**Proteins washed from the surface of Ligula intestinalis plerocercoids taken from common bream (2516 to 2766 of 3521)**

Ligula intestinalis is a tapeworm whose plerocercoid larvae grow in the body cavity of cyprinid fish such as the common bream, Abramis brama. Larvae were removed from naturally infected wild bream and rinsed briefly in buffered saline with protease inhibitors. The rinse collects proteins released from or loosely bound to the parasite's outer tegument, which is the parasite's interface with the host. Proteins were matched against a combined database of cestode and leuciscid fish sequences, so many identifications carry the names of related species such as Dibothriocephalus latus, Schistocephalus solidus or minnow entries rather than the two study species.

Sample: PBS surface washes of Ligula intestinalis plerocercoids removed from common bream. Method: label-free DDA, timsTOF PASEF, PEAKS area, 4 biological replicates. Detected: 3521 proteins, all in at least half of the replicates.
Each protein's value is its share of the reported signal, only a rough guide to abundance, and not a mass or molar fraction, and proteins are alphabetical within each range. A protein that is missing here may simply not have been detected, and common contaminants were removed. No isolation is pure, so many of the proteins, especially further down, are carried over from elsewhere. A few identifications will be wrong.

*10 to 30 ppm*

| gene | accession | protein name | organism |
| --- | --- | --- | --- |
| 2A5E | A0A0X3NM27 | Serine/threonine-protein phosphatase 2A regulatory subunit epsilon isoform | Schistocephalus solidus |
| A0A068Y305 | A0A068Y305 | 40S ribosomal protein S26 | Echinococcus multilocularis |
| A0A068YA88 | A0A068YA88 | 40S ribosomal protein S26 | Echinococcus multilocularis |
| A0A0R3XAW6 | A0A0R3XAW6 | Acetyl-CoA hydrolase | Hydatigena taeniaeformis |
| A0A183TJB6 | A0A183TJB6 | HECT-type E3 ubiquitin transferase | Schistocephalus solidus |
| A0A183TM82 | A0A183TM82 | Eukaryotic translation initiation factor 3 subunit G | Schistocephalus solidus |
| A0A183TPE9 | A0A183TPE9 | ML domain-containing protein | Schistocephalus solidus |
| A0A5K3F391 | A0A5K3F391 | AcetylCoA_hyd_C domain-containing protein | Mesocestoides corti |
| A0A5K3F5X1 | A0A5K3F5X1 | AcetylCoA_hyd_C domain-containing protein | Mesocestoides corti |
| A0A5K3FKB4 | A0A5K3FKB4 | WD_REPEATS_REGION domain-containing protein | Mesocestoides corti |
| A0A5K3FS29 | A0A5K3FS29 | Aldolase_II domain-containing protein | Mesocestoides corti |
| A0A5K3FZE0 | A0A5K3FZE0 | Actin | Mesocestoides corti |
| AGM1 | A0A0X3NP51 | Phosphoacetylglucosamine mutase | Schistocephalus solidus |
| APIP | A0AAN9DSX6 | Methylthioribulose-1-phosphate dehydratase | Phoxinus phoxinus |
| ARF3 | A0A0X3NUT8 | ADP-ribosylation factor 6 | Schistocephalus solidus |
| B3Y604 | B3Y604 | trypsin | Pseudaspius hakonensis |
| DCT2B | A0A0X3Q4D5 | Dynactin subunit 2-B | Schistocephalus solidus |
| DILT_LOCUS10679 | A0A3P7LXP7 | Uncharacterized protein | Dibothriocephalus latus |
| DILT_LOCUS10883 | A0A3P7P465 | Glutaredoxin domain-containing protein | Dibothriocephalus latus |
| DILT_LOCUS11376 | A0A3P7LF81 | K Homology domain-containing protein | Dibothriocephalus latus |
| DILT_LOCUS11915 | A0A3P7LH01 | Peptidase M1 membrane alanine aminopeptidase domain-containing protein | Dibothriocephalus latus |
| DILT_LOCUS11954 | A0A3P7LYJ7 | Secondary thiamine-phosphate synthase enzyme | Dibothriocephalus latus |
| DILT_LOCUS12607 | A0A3P7PFE0 | Dyp-type peroxidase C-terminal domain-containing protein | Dibothriocephalus latus |
| DILT_LOCUS12683 | A0A3P7P9U2 | glucose-6-phosphate dehydrogenase (NADP(+)) | Dibothriocephalus latus |
| DILT_LOCUS13749 | A0A3P7M546 | Serine-threonine kinase receptor-associated protein | Dibothriocephalus latus |
| DILT_LOCUS14548 | A0A3P7M6X9 | Actin-related protein 2/3 complex subunit 5 | Dibothriocephalus latus |
| DILT_LOCUS14949 | A0A3P7MTJ3 | BACK domain-containing protein | Dibothriocephalus latus |
| DILT_LOCUS15737 | A0A3P7NK53 | Fibrillar collagen NC1 domain-containing protein | Dibothriocephalus latus |
| DILT_LOCUS1586 | A0A3P6RQQ0 | Uncharacterized protein | Dibothriocephalus latus |
| DILT_LOCUS16010 | A0A3P7QS29 | Deoxyhypusine synthase | Dibothriocephalus latus |
| DILT_LOCUS16134 | A0A3P7NEM6 | Protein kinase domain-containing protein | Dibothriocephalus latus |
| DILT_LOCUS16221 | A0A3P7MUJ6 | Eukaryotic translation initiation factor 3 subunit E N-terminal domain-containing protein | Dibothriocephalus latus |
| DILT_LOCUS16751 | A0A3P7N6G3 | Voltage-dependent anion-selective channel protein 2 | Dibothriocephalus latus |
| DILT_LOCUS17002 | A0A3P7P1N2 | thioredoxin-dependent peroxiredoxin | Dibothriocephalus latus |
| DILT_LOCUS17900 | A0A3P7P9K7 | BPTI/Kunitz inhibitor domain-containing protein | Dibothriocephalus latus |
| DILT_LOCUS17921 | A0A3P7NH07 | Tudor domain-containing protein | Dibothriocephalus latus |
| DILT_LOCUS19165 | A0A3P7RS85 | AAA+ ATPase domain-containing protein | Dibothriocephalus latus |
| DILT_LOCUS19168 | A0A3P7RK13 | arginine--tRNA ligase | Dibothriocephalus latus |
| DILT_LOCUS19252 | A0A3P7RTE5 | Annexin | Dibothriocephalus latus |
| DILT_LOCUS2415 | A0A3P6SMF4 | FERM domain-containing protein | Dibothriocephalus latus |
| DILT_LOCUS2481 | A0A3P6ST62 | Bile salt export pump | Dibothriocephalus latus |
| DILT_LOCUS2801 | A0A3P6SPC3 | Rho-GAP domain-containing protein | Dibothriocephalus latus |
| DILT_LOCUS3448 | A0A3P6UYN4 | Uncharacterized protein | Dibothriocephalus latus |
| DILT_LOCUS4181 | A0A3P6V7R7 | Eukaryotic peptide chain release factor subunit 1 | Dibothriocephalus latus |
| DILT_LOCUS4600 | A0A3P7NGY0 | BAR domain-containing protein | Dibothriocephalus latus |
| DILT_LOCUS4648 | A0A3P7LAH3 | Phospholipid scramblase | Dibothriocephalus latus |
| DILT_LOCUS4888 | A0A3P7LB34 | C2 domain-containing protein | Dibothriocephalus latus |
| DILT_LOCUS5625 | A0A3P7KZ68 | Serine-threonine kinase receptor-associated protein | Dibothriocephalus latus |
| DILT_LOCUS6049 | A0A3P7LK54 | BTB domain-containing protein | Dibothriocephalus latus |
| DILT_LOCUS6068 | A0A3P7LEC9 | Ubiquitin-like modifier-activating enzyme Atg7 N-terminal domain-containing protein | Dibothriocephalus latus |
| DILT_LOCUS6320 | A0A3P7NMF9 | CHORD domain-containing protein | Dibothriocephalus latus |
| DILT_LOCUS6543 | A0A3P7NQG3 | Gelsolin-like domain-containing protein | Dibothriocephalus latus |
| DILT_LOCUS6764 | A0A3P7LJJ4 | TIP41-like protein | Dibothriocephalus latus |
| DILT_LOCUS6906 | A0A3P7L0T6 | PLOD1-3-like GT domain-containing protein | Dibothriocephalus latus |
| DILT_LOCUS6962 | A0A3P7LY99 | Kinesin-like protein | Dibothriocephalus latus |
| DILT_LOCUS7235 | A0A3P7L424 | Uncharacterized protein | Dibothriocephalus latus |
| DILT_LOCUS74 | A0A3P6P0I7 | Eukaryotic translation initiation factor 3 subunit G | Dibothriocephalus latus |
| DILT_LOCUS7623 | A0A3P7NTM6 | Uncharacterized protein | Dibothriocephalus latus |
| DILT_LOCUS779 | A0A3P6QVJ4 | Uncharacterized protein | Dibothriocephalus latus |
| DILT_LOCUS8961 | A0A3P7LIB8 | Phosducin thioredoxin-like domain-containing protein | Dibothriocephalus latus |
| DILT_LOCUS9082 | A0A3P7M4X9 | AAA ATPase AAA+ lid domain-containing protein | Dibothriocephalus latus |
| DILT_LOCUS9303 | A0A3P7NZ14 | protein phosphatase methylesterase-1 | Dibothriocephalus latus |
| DILT_LOCUS9328 | A0A3P7LPB9 | Ubiquitin-like domain-containing protein | Dibothriocephalus latus |
| DILT_LOCUS9721 | A0A3P7LKG8 | Uncharacterized protein | Dibothriocephalus latus |
| DILT_LOCUS9815 | A0A3P7LB80 | Hexosyltransferase | Dibothriocephalus latus |
| DRG2 | A0A0X3PSE6 | Developmentally-regulated GTP-binding protein 2 | Schistocephalus solidus |
| EgrG_000200300 | A0A068WQB1 | Guanine nucleotide binding protein subunit | Echinococcus granulosus |
| EgrG_000659600 | A0A068WK31 | 40S ribosomal protein S26 | Echinococcus granulosus |
| EGR_02555 | A0A068WHC1 | Leukotriene A 4 hydrolase | Echinococcus granulosus |
| EGR_04008 | W6UI48 | Guanine nucleotide-binding protein subunit beta | Echinococcus granulosus |
| EGR_08097 | U6J3P2 | Heat shock cognate protein | Echinococcus granulosus |
| EGR_09717 | A0A068WMA0 | 40S ribosomal protein S26 | Echinococcus granulosus |
| EGR_09718 | W6UAA9 | Small ribosomal subunit protein eS26 | Echinococcus granulosus |
| EIF3B | A0A0X3PJW0 | Eukaryotic translation initiation factor 3 subunit B | Schistocephalus solidus |
| EIF3G | A0A0V0J6C2 | Eukaryotic translation initiation factor 3 subunit G | Schistocephalus solidus |
| EIF3K | A0AAN9DG48 | Eukaryotic translation initiation factor 3 subunit K | Phoxinus phoxinus |
| EmuJ_000200300 | A0A087W0Z5 | Guanine nucleotide binding protein subunit | Echinococcus multilocularis |
| eno | F8UGT4 | Enolase | Moniezia expansa |
| HDID_LOCUS1187 | A0A0R3SA39 | Tubulin beta chain | Hymenolepis diminuta |
| HDID_LOCUS3542 | A0A0R3SFD3 | Acetyl-CoA hydrolase | Hymenolepis diminuta |
| HDID_LOCUS4052 | A0A0R3SGL6 | Prefoldin subunit 2 | Hymenolepis diminuta |
| HDID_LOCUS7823 | A0A0R3SRL4 | WD_REPEATS_REGION domain-containing protein | Hymenolepis diminuta |
| HDID_LOCUS8698 | A0A0R3STG8 | Glucose-6-phosphate 1-dehydrogenase | Hymenolepis diminuta |
| HDID_LOCUS8836 | A0A0R3STS7 | Eukaryotic translation initiation factor 3 subunit A | Hymenolepis diminuta |
| HNAJ_LOCUS12471 | A0A0R3TX98 | Acetyl-CoA hydrolase | Rodentolepis nana |
| HNAJ_LOCUS12830 | A0A0R3TYA7 | Ribosomal protein L15 | Rodentolepis nana |
| HNAJ_LOCUS2598 | A0A0R3T6B1 | cAMP-dependent protein kinase regulatory subunit | Rodentolepis nana |
| HNAJ_LOCUS7209 | A0A0R3TJF9 | Annexin | Rodentolepis nana |
| HNAJ_LOCUS9908 | A0A158QIQ2 | WD_REPEATS_REGION domain-containing protein | Rodentolepis nana |
| I6TH58 | I6TH58 | 40S ribosomal protein S6 | Spirometra erinaceieuropaei |
| I6TL06 | I6TL06 | Tubulin beta chain | Spirometra erinaceieuropaei |
| K7XWW7 | K7XWW7 | Elongation factor 1-alpha | Spirometra erinaceieuropaei |
| K7XWX2 | K7XWX2 | Serine-threonine kinase receptor-associated protein | Spirometra erinaceieuropaei |
| KEAP1 | A0A0X3P677 | Kelch-like ECH-associated protein 1 | Schistocephalus solidus |
| LRFN4 | A0A0X3NMB8 | Leucine-rich repeat and fibronectin type-III domain-containing protein 4 | Schistocephalus solidus |
| MCOS_LOCUS10229 | A0A0R3UQS3 | Transketolase-like pyrimidine-binding domain-containing protein | Mesocestoides corti |
| MCOS_LOCUS2672 | A0A0R3U777 | WD_REPEATS_REGION domain-containing protein | Mesocestoides corti |
| MCOS_LOCUS3468 | A0A0R3U974 | 40S ribosomal protein S26 | Mesocestoides corti |
| MCOS_LOCUS3972 | A0A0R3UAM3 | Actin | Mesocestoides corti |
| MCOS_LOCUS4190 | A0A0R3UB91 | phosphogluconate dehydrogenase (NADP(+)-dependent, decarboxylating) | Mesocestoides corti |
| MCOS_LOCUS8105 | A0A0R3UKI3 | AcetylCoA_hyd_C domain-containing protein | Mesocestoides corti |
| MCOS_LOCUS84 | A0A0R3U168 | Serine/threonine-protein phosphatase 2A regulatory subunit A | Mesocestoides corti |
| MCOS_LOCUS8620 | A0A0R3ULQ3 | WD_REPEATS_REGION domain-containing protein | Mesocestoides corti |
| MCOS_LOCUS9458 | A0A0R3UNR9 | Actin | Mesocestoides corti |
| MCOS_LOCUS9997 | A0A0R3UQ49 | Uncharacterized protein | Mesocestoides corti |
| NUDC1 | A0A0X3P160 | NudC domain-containing protein 1 | Schistocephalus solidus |
| PURA | A0A0X3P6P9 | Transcriptional activator protein Pur-alpha | Schistocephalus solidus |
| PUS7 | A0A0X3P2A4 | Pseudouridylate synthase 7 homolog | Schistocephalus solidus |
| Q5VKJ3 | Q5VKJ3 | Actin 2 | Schyzocotyle acheilognathi |
| R3I93_000002 | A0AAN9DRZ2 | Hydroperoxide isomerase ALOXE3-like | Phoxinus phoxinus |
| R3I93_000560 | A0AAN9HHR7 | Alpha-ketoglutarate-dependent dioxygenase FTO | Phoxinus phoxinus |
| R3I93_001476 | A0AAN9DJD0 | NAD(P)(+)--arginine ADP-ribosyltransferase | Phoxinus phoxinus |
| R3I93_001479 | A0AAN9DH97 | NAD(P)(+)--arginine ADP-ribosyltransferase | Phoxinus phoxinus |
| R3I93_001792 | A0AAN9HG74 | Ig-like domain-containing protein | Phoxinus phoxinus |
| R3I93_002053 | A0AAN9DJP6 | Prohibitin | Phoxinus phoxinus |
| R3I93_003429 | A0AAN9DHG3 | Leucyl-cystinyl aminopeptidase | Phoxinus phoxinus |
| R3I93_003572 | A0AAN9DM56 | Heterogeneous nuclear ribonucleoprotein K | Phoxinus phoxinus |
| R3I93_003694 | A0AAN9DIK5 | PH domain-containing protein | Phoxinus phoxinus |
| R3I93_003957 | A0AAN9H2V3 | EF-hand domain-containing protein | Phoxinus phoxinus |
| R3I93_004325 | A0AAN9HBD9 | Complement C4 gamma chain | Phoxinus phoxinus |
| R3I93_004829 | A0AAN9D9S2 | Cytoplasmic dynein 1 intermediate chain 2 | Phoxinus phoxinus |
| R3I93_005324 | A0AAN9HD56 | ADP/ATP translocase | Phoxinus phoxinus |
| R3I93_005409 | A0AAN9DDM0 | K Homology domain-containing protein | Phoxinus phoxinus |
| R3I93_006804 | A0AAN9H7L2 | Uncharacterized protein | Phoxinus phoxinus |
| R3I93_006947 | A0AAN9D6Y9 | CBS domain-containing protein | Phoxinus phoxinus |
| R3I93_007770 | A0AAN9HB53 | Purine nucleoside phosphorylase | Phoxinus phoxinus |
| R3I93_008163 | A0AAN9D5F8 | Tyrosine aminotransferase | Phoxinus phoxinus |
| R3I93_008431 | A0AAN9H995 | non-specific serine/threonine protein kinase | Phoxinus phoxinus |
| R3I93_008563 | A0AAN9D4D7 | DNA damage-binding protein 1 | Phoxinus phoxinus |
| R3I93_008715 | A0AAN9D7A9 | Catenin beta-1 | Phoxinus phoxinus |
| R3I93_008786 | A0AAN9D1R7 | 3-hydroxyisobutyrate dehydrogenase | Phoxinus phoxinus |
| R3I93_008836 | A0AAN9D5W6 | Cytosolic fatty-acid binding proteins domain-containing protein | Phoxinus phoxinus |
| R3I93_008934 | A0AAN9D3K0 | Flotillin | Phoxinus phoxinus |
| R3I93_008991 | A0AAN9D7Z0 | 14 kDa apolipoprotein | Phoxinus phoxinus |
| R3I93_009102 | A0AAN9D4G6 | Glycylpeptide N-tetradecanoyltransferase | Phoxinus phoxinus |
| R3I93_009516 | A0AAN9D4Z2 | Serpin B6 | Phoxinus phoxinus |
| R3I93_009679 | A0AAN9D361 | EF-hand domain-containing protein | Phoxinus phoxinus |
| R3I93_009728 | A0AAN9H5P1 | Myosin-9 | Phoxinus phoxinus |
| R3I93_009902 | A0AAN9CYS7 | K Homology domain-containing protein | Phoxinus phoxinus |
| R3I93_009933 | A0AAN9H4T5 | ADP-ribosylation factor-binding protein GGA1 | Phoxinus phoxinus |
| R3I93_009935 | A0AAN9H5Y1 | Ubiquinol-cytochrome c reductase core protein 1 | Phoxinus phoxinus |
| R3I93_010229 | A0AAN9D2D8 | Uridylate-specific endoribonuclease | Phoxinus phoxinus |
| R3I93_010324 | A0AAN9D663 | ADP-ribosylation factor-like protein 8B | Phoxinus phoxinus |
| R3I93_010421 | A0AAN9H7F4 | Eukaryotic translation initiation factor 2 subunit 2 | Phoxinus phoxinus |
| R3I93_010423 | A0AAN9H9I5 | Cytochrome c domain-containing protein | Phoxinus phoxinus |
| R3I93_010808 | A0AAN9CWI3 | Carbohydrate kinase PfkB domain-containing protein | Phoxinus phoxinus |
| R3I93_010935 | A0AAN9CWW9 | UBC core domain-containing protein | Phoxinus phoxinus |
| R3I93_011034 | A0AAN9CZB8 | UDP-glucose 4-epimerase | Phoxinus phoxinus |
| R3I93_011199 | A0AAN9CY41 | Eukaryotic translation initiation factor 2 subunit 1 | Phoxinus phoxinus |
| R3I93_011239 | A0AAN9D3R8 | Spectrin beta chain | Phoxinus phoxinus |
| R3I93_012138 | A0AAN9D0J6 | Plasminogen | Phoxinus phoxinus |
| R3I93_012334 | A0AAN9CRJ8 | von Willebrand factor A domain-containing protein 5A-like | Phoxinus phoxinus |
| R3I93_012437 | A0AAN9CXN7 | Echinoderm microtubule-associated protein-like 4 | Phoxinus phoxinus |
| R3I93_012569 | A0AAN9CSJ3 | Alpha-1,4 glucan phosphorylase | Phoxinus phoxinus |
| R3I93_012583 | A0AAN9CUL7 | Galectin | Phoxinus phoxinus |
| R3I93_012718 | A0AAN9CYF0 | Peptidyl-prolyl cis-trans isomerase | Phoxinus phoxinus |
| R3I93_012931 | A0AAN9CYY2 | PPM-type phosphatase domain-containing protein | Phoxinus phoxinus |
| R3I93_013589 | A0AAN9CQ03 | Choline/carnitine acyltransferase domain-containing protein | Phoxinus phoxinus |
| R3I93_013716 | A0AAN9H2H3 | Transforming protein RhoA | Phoxinus phoxinus |
| R3I93_013730 | A0AAN9H1G5 | cAMP-dependent protein kinase type II-alpha regulatory subunit | Phoxinus phoxinus |
| R3I93_013980 | A0AAN9CW71 | TLDc domain-containing protein | Phoxinus phoxinus |
| R3I93_014029 | A0AAN9CR52 | Peptidyl-prolyl cis-trans isomerase | Phoxinus phoxinus |
| R3I93_014068 | A0AAN9CWE1 | Queuosine 5'-phosphate N-glycosylase/hydrolase | Phoxinus phoxinus |
| R3I93_014146 | A0AAN9H2Z6 | Guanine nucleotide-binding protein G(I)/G(S)/G(T) subunit beta-1 | Phoxinus phoxinus |
| R3I93_014173 | A0AAN9H203 | Acylamino-acid-releasing enzyme | Phoxinus phoxinus |
| R3I93_014212 | A0AAN9CM22 | Sulfatase N-terminal domain-containing protein | Phoxinus phoxinus |
| R3I93_014426 | A0AAN9GZT2 | Nucleolar protein 56 | Phoxinus phoxinus |
| R3I93_014463 | A0AAN9CTC1 | 14 kDa phosphohistidine phosphatase | Phoxinus phoxinus |
| R3I93_014605 | A0AAN9CN03 | EF-hand domain-containing protein | Phoxinus phoxinus |
| R3I93_015481 | A0AAN9H088 | Chloride intracellular channel protein | Phoxinus phoxinus |
| R3I93_015712 | A0AAN9CNM7 | C-terminal-binding protein 1 | Phoxinus phoxinus |
| R3I93_015907 | A0AAN9GXN1 | Wiskott-Aldrich syndrome protein family member | Phoxinus phoxinus |
| R3I93_016045 | A0AAN9CPL2 | 2-iminobutanoate/2-iminopropanoate deaminase | Phoxinus phoxinus |
| R3I93_016087 | A0AAN9CLP8 | Tyrosine--tRNA ligase | Phoxinus phoxinus |
| R3I93_016401 | A0AAN9CMD8 | 26S proteasome non-ATPase regulatory subunit 4 | Phoxinus phoxinus |
| R3I93_016453 | A0AAN9GZQ7 | Cytosolic fatty-acid binding proteins domain-containing protein | Phoxinus phoxinus |
| R3I93_017581 | A0AAN9GY65 | MMS19 nucleotide excision repair protein | Phoxinus phoxinus |
| R3I93_017583 | A0AAN9CEJ2 | cAMP-dependent protein kinase type I-alpha regulatory subunit | Phoxinus phoxinus |
| R3I93_017711 | A0AAN9CF85 | Uncharacterized protein | Phoxinus phoxinus |
| R3I93_018226 | A0AAN9CIC4 | Serine/threonine-protein phosphatase 2A 55 kDa regulatory subunit B | Phoxinus phoxinus |
| R3I93_018305 | A0AAN9CHL7 | C-terminal-binding protein 2 | Phoxinus phoxinus |
| R3I93_018588 | A0AAN9CD95 | peptidylprolyl isomerase | Phoxinus phoxinus |
| R3I93_018664 | A0AAN9CEI1 | Calponin-homology (CH) domain-containing protein | Phoxinus phoxinus |
| R3I93_020025 | A0AAN9CAE9 | GH84 domain-containing protein | Phoxinus phoxinus |
| R3I93_020957 | A0AAN9C5Y3 | Hyaluronan and proteoglycan link protein 1 | Phoxinus phoxinus |
| R3I93_021259 | A0AAN9C6T2 | Scaffold protein ILK | Phoxinus phoxinus |
| R3I93_021860 | A0AAN9C6K9 | Endophilin-B1 | Phoxinus phoxinus |
| R3I93_022358 | A0AAN9C4M1 | Carboxylesterase type B domain-containing protein | Phoxinus phoxinus |
| R3I93_022387 | A0AAN9C236 | PCI domain-containing protein | Phoxinus phoxinus |
| R3I93_022751 | A0AAN9C582 | 2-oxoadipate dehydrogenase complex component E1 | Phoxinus phoxinus |
| R3I93_022869 | A0AAN9C677 | Solute carrier family 25 member 3 | Phoxinus phoxinus |
| RBBP4 | A0A0X3PYP0 | Histone-binding protein RBBP4 | Schistocephalus solidus |
| RS26B | A0A0X3PMN8 | 40S ribosomal protein S26 | Schistocephalus solidus |
| SSLN_LOCUS11479 | A0A183T4T1 | Protein kinase domain-containing protein | Schistocephalus solidus |
| SSLN_LOCUS11789 | A0A183T5P1 | Phospholipase A-2-activating protein | Schistocephalus solidus |
| SSLN_LOCUS11941 | A0A183T643 | vesicle-fusing ATPase | Schistocephalus solidus |
| SSLN_LOCUS14489 | A0A183TDE1 | Casein kinase II subunit beta | Schistocephalus solidus |
| SSLN_LOCUS14540 | A0A183TDJ2 | 40S ribosomal protein S12 | Schistocephalus solidus |
| SSLN_LOCUS15481 | A0A3P7DA68 | Eukaryotic translation initiation factor 3 subunit B | Schistocephalus solidus |
| SSLN_LOCUS15579 | A0A183TGI1 | Ig-like domain-containing protein | Schistocephalus solidus |
| SSLN_LOCUS16564 | A0A3P7CYF2 | HECT-type E3 ubiquitin transferase | Schistocephalus solidus |
| SSLN_LOCUS16664 | A0A183TJL6 | 40S ribosomal protein S27 | Schistocephalus solidus |
| SSLN_LOCUS17580 | A0A3P7DBQ2 | Eukaryotic translation initiation factor 3 subunit G | Schistocephalus solidus |
| SSLN_LOCUS18060 | A0A183TNL2 | Serine-threonine kinase receptor-associated protein | Schistocephalus solidus |
| SSLN_LOCUS18347 | A0A3P7D5W2 | MD-2-related lipid-recognition domain-containing protein | Schistocephalus solidus |
| SSLN_LOCUS18979 | A0A183TR81 | V-ATPase_H_C domain-containing protein | Schistocephalus solidus |
| SSLN_LOCUS19264 | A0A183TS16 | ABC transporter domain-containing protein | Schistocephalus solidus |
| SSLN_LOCUS2394 | A0A183SDU6 | Phospholipid-transporting ATPase | Schistocephalus solidus |
| SSLN_LOCUS3662 | A0A183SHG4 | Multidrug resistance protein 1 | Schistocephalus solidus |
| SSLN_LOCUS4091 | A0A183SIP3 | Kelch repeat-containing protein | Schistocephalus solidus |
| SSLN_LOCUS4214 | A0A183SJ16 | Developmentally-regulated GTP-binding protein 2 | Schistocephalus solidus |
| SSLN_LOCUS5885 | A0A183SNT7 | Basement membrane-specific heparan sulfate proteoglycan core protein | Schistocephalus solidus |
| SSLN_LOCUS6007 | A0A183SP59 | Glycine--tRNA ligase | Schistocephalus solidus |
| SSLN_LOCUS6574 | A0A3P7C3W2 | Cytosol aminopeptidase domain-containing protein | Schistocephalus solidus |
| SSLN_LOCUS6738 | A0A183SR90 | Peptidase_M16_C domain-containing protein | Schistocephalus solidus |
| SSLN_LOCUS7039 | A0A183SS41 | Eukaryotic translation initiation factor 3 subunit L | Schistocephalus solidus |
| SSLN_LOCUS8027 | A0A183SUX9 | Ubiquitin-like modifier-activating enzyme ATG7 | Schistocephalus solidus |
| SSLN_LOCUS9287 | A0A183SYI7 | GTP-binding protein YPTC1 | Schistocephalus solidus |
| SSLN_LOCUS9679 | A0A183SZN1 | TRUD domain-containing protein | Schistocephalus solidus |
| STRAP | A0A0X3PYF5 | Serine-threonine kinase receptor-associated protein | Schistocephalus solidus |
| TASK_LOCUS5806 | A0A0R3W6I1 | WD_REPEATS_REGION domain-containing protein | Taenia asiatica |
| TASK_LOCUS6052 | A0A0R3W732 | 40S ribosomal protein S26 | Taenia asiatica |
| TASK_LOCUS9124 | A0A0R3WE91 | Proteasome subunit beta | Taenia asiatica |
| TERA | A0A0V0J3J7 | Transitional endoplasmic reticulum ATPase | Schistocephalus solidus |
| TR102097 | A0A0X3PT00 | Kelch-like protein 18 | Schistocephalus solidus |
| TR104654 | A0A0X3PZG1 | TRUD domain-containing protein | Schistocephalus solidus |
| TR108486 | A0A0X3PAS2 | Coatomer subunit beta | Schistocephalus solidus |
| TR113557 | A0A0X3PD75 | Paramyosin | Schistocephalus solidus |
| TR120471 | A0A0X3P7N3 | Multidrug resistance protein 1 | Schistocephalus solidus |
| TR128540 | A0A0X3Q2B0 | Alpha-galactosidase | Schistocephalus solidus |
| TR132355 | A0A0X3PS57 | Protein MEMO1 | Schistocephalus solidus |
| TR141131 | A0A0X3P307 | Cullin family profile domain-containing protein | Schistocephalus solidus |
| TR142703 | A0A0X3PL55 | Deoxyhypusine monooxygenase | Schistocephalus solidus |
| TR150123 | A0A0X3Q0S9 | Guanine nucleotide-binding protein subunit beta | Schistocephalus solidus |
| TR159823 | A0A0X3PRJ5 | Uncharacterized protein | Schistocephalus solidus |
| TR83001 | A0A0V0J3W3 | Tubulin beta chain | Schistocephalus solidus |
| TR96213 | A0A0X3NZU4 | Ubiquitin-activating enzyme E1 C-terminal domain-containing protein | Schistocephalus solidus |
| TTAC_LOCUS10676 | A0A3P7FT36 | Uncharacterized protein | Hydatigena taeniaeformis |
| TTAC_LOCUS2750 | A0A0R3WPS5 | Large ribosomal subunit protein uL13 | Hydatigena taeniaeformis |
| TTAC_LOCUS53 | A0A0R3WHM8 | 40S ribosomal protein S8 | Hydatigena taeniaeformis |
| TTAC_LOCUS7388 | A0A0R3X299 | Ribosomal_L18e/L15P domain-containing protein | Hydatigena taeniaeformis |
| TTAC_LOCUS7974 | A0A0R3X3Q2 | Paramyosin | Hydatigena taeniaeformis |
| TTAC_LOCUS8240 | A0A0R3X4C5 | WD_REPEATS_REGION domain-containing protein | Hydatigena taeniaeformis |
| TTAC_LOCUS9735 | A0A0R3X875 | 40S ribosomal protein S26 | Hydatigena taeniaeformis |
| UMPS | A0A0V0J335 | orotate phosphoribosyltransferase | Schistocephalus solidus |
| VATH | A0A0X3PH21 | V-type proton ATPase subunit H | Schistocephalus solidus |
| WMSIL1_LOCUS10479 | A0A564YWB9 | PCI domain-containing protein | Hymenolepis diminuta |
| WMSIL1_LOCUS12414 | A0A564Z474 | cGMP-dependent protein kinase | Hymenolepis diminuta |
| WMSIL1_LOCUS3301 | A0A564Y704 | Glucose-6-phosphate 1-dehydrogenase | Hymenolepis diminuta |
| WMSIL1_LOCUS8102 | A0A564YNJ1 | Guanine nucleotide-binding protein subunit beta | Hymenolepis diminuta |
| YPTC1 | A0A0X3P8G6 | GTP-binding protein YPTC1 | Schistocephalus solidus |